Proximity partners of full-length PU.1 expressed in human CTV-1 leukemia cells (BioID)

PU.1 (gene SPI1) is a hematopoietic master transcription factor of the ETS family. CTV-1 is a human leukemia line that does not normally express PU.1, so it was used to ask which proteins PU.1 meets when introduced into a foreign chromatin setting. Cells were transfected with mRNA for PU.1 fused to the promiscuous biotin ligase BirA*, biotin was added, and biotinylated proteins were captured on streptavidin. A nuclear-targeted biotin ligase alone served as the control.

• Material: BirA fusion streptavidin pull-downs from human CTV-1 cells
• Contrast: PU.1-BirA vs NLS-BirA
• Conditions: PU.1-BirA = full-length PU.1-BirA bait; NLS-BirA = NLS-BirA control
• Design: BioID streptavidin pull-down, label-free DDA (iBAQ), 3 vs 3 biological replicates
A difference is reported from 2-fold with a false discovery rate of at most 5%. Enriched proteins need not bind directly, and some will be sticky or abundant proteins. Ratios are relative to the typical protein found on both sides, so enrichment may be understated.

Of 2139 proteins tested, 70 were enriched.

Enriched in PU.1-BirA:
gene,protein name,fold,consistent replicates
SPI1,Transcription factor PU.1,1100-fold,3/3
ARID1B,AT-rich interactive domain-containing protein 1B,28-fold,3/3
ARID1A,AT-rich interactive domain-containing protein 1A,24-fold,3/3
TAL1,T-cell acute lymphocytic leukemia protein 1,16-fold,3/3
TFAP2A,Transcription factor AP-2-alpha,14-fold,3/3
ARID5B,AT-rich interactive domain-containing protein 5B,13-fold,3/3
ACTL6A,Actin-like protein 6A,13-fold,3/3
KMT2C,Histone-lysine N-methyltransferase 2C,12-fold,3/3
SMARCE1,SWI/SNF-related matrix-associated actin-dependent regulator of chromatin subfamily E member 1,12-fold,3/3
ARID2,AT-rich interactive domain-containing protein 2,11-fold,3/3
HOMEZ,Homeobox and leucine zipper protein Homez,11-fold,3/3
FLI1,Friend leukemia integration 1 transcription factor,9.8-fold,3/3
SMARCD2,SWI/SNF-related matrix-associated actin-dependent regulator of chromatin subfamily D member 2,7.9-fold,3/3
GSE1,Genetic suppressor element 1,7.9-fold,3/3
AHDC1,Transcription factor Gibbin,7.4-fold,3/3
KMT2D,Histone-lysine N-methyltransferase 2D,7.4-fold,3/3
DPF2,Zinc finger protein ubi-d4,6.9-fold,3/3
MSANTD2,Myb/SANT-like DNA-binding domain-containing protein 2,6.8-fold,3/3
SATB1,DNA-binding protein SATB1,6.7-fold,3/3
FOXB1,Forkhead box protein B1,6.7-fold,3/3
DPF3,Zinc finger protein DPF3,6.2-fold,3/3
HIC1,Hypermethylated in cancer 1 protein,6-fold,3/3
TRIM24,Transcription intermediary factor 1-alpha,5.9-fold,3/3
PRR12,Proline-rich protein 12,5.8-fold,3/3
RFX1,MHC class II regulatory factor RFX1,5.7-fold,3/3
PBRM1,Protein polybromo-1,5.6-fold,3/3
ADNP2,Activity-dependent neuroprotector homeobox protein 2,5.2-fold,3/3
ZBTB40,Zinc finger and BTB domain-containing protein 40,5.2-fold,3/3
ZNF362,Zinc finger protein 362,5.1-fold,3/3
TACO1,Translational activator of cytochrome c oxidase 1,5-fold,3/3
TRIM33,E3 ubiquitin-protein ligase TRIM33,5-fold,3/3
VEZF1,Vascular endothelial zinc finger 1,4.9-fold,3/3
ZNF281,Zinc finger protein 281,4.9-fold,3/3
GATA3,Trans-acting T-cell-specific transcription factor GATA-3,4.8-fold,3/3
SMARCA4,SWI/SNF-related matrix-associated actin-dependent regulator of chromatin subfamily A member 4,4.7-fold,3/3
ZBTB10,Zinc finger and BTB domain-containing protein 10,4.6-fold,3/3
NCOR2,Nuclear receptor corepressor 2,4.4-fold,3/3
MIDEAS,Mitotic deacetylase-associated SANT domain protein,4.4-fold,3/3
SMARCC2,SWI/SNF complex subunit SMARCC2,4.4-fold,3/3
BRD7,Bromodomain-containing protein 7,4.2-fold,3/3
NR2C2,Nuclear receptor subfamily 2 group C member 2,4.2-fold,3/3
SMARCC1,SWI/SNF complex subunit SMARCC1,4.1-fold,3/3
RREB1,Ras-responsive element-binding protein 1,4.1-fold,3/3
LIN54,Protein lin-54 homolog,4-fold,3/3
NFRKB,Nuclear factor related to kappa-B-binding protein,4-fold,3/3
TCF20,Transcription factor 20,4-fold,3/3
POU2F1,"POU domain, class 2, transcription factor 1",4-fold,3/3
CHD7,Chromodomain-helicase-DNA-binding protein 7,3.9-fold,3/3
CUX1,Homeobox protein cut-like 1,3.9-fold,3/3
CDK2AP1/CDK2AP2,Cyclin-dependent kinase 2-associated protein 1,3.8-fold,3/3
VDAC1,Non-selective voltage-gated ion channel VDAC1,3.8-fold,3/3
ARID3A,AT-rich interactive domain-containing protein 3A,3.7-fold,3/3
NR2C1,Nuclear receptor subfamily 2 group C member 1,3.7-fold,3/3
PHF21A,PHD finger protein 21A,3.6-fold,3/3
LEF1,Lymphoid enhancer-binding factor 1,3.6-fold,3/3
ZNF292,Zinc finger protein 292,3.5-fold,3/3
SMARCA2,SWI/SNF-related matrix-associated actin-dependent regulator of chromatin subfamily A member 2,3.5-fold,3/3
UBN2,Ubinuclein-2,3.4-fold,3/3
BCL11B,B-cell lymphoma/leukemia 11B,3.4-fold,3/3
JMJD1C,Probable JmjC domain-containing histone demethylation protein 2C,3.3-fold,3/3
PHF10,PHD finger protein 10,3.2-fold,3/3
ARID3B,AT-rich interactive domain-containing protein 3B,3.2-fold,3/3
MYBL2,Myb-related protein B,3.1-fold,3/3
MYB,Transcriptional activator Myb,3-fold,3/3
SAP130,Histone deacetylase complex subunit SAP130,3-fold,3/3
EP400,E1A-binding protein p400,2.8-fold,3/3
RUNX1,Runt-related transcription factor 1,2.7-fold,3/3
ELF2,ETS-related transcription factor Elf-2,2.6-fold,3/3
ADNP,Activity-dependent neuroprotector homeobox protein,2.6-fold,3/3
ZNF148,Zinc finger protein 148,2.5-fold,3/3

The top row is PU.1 itself, the bait. Behind it come many SWI/SNF remodeler subunits from both BAF and PBAF forms (ARID1A, ARID1B, ARID2, ACTL6A, SMARCE1, SMARCD2, DPF2, DPF3, PBRM1), along with the histone methyltransferases KMT2C and KMT2D and transcription factors such as TAL1, FLI1 and SATB1. Mitochondrial proteins as a class ran somewhat higher with the PU.1 bait than with the control, probably as background.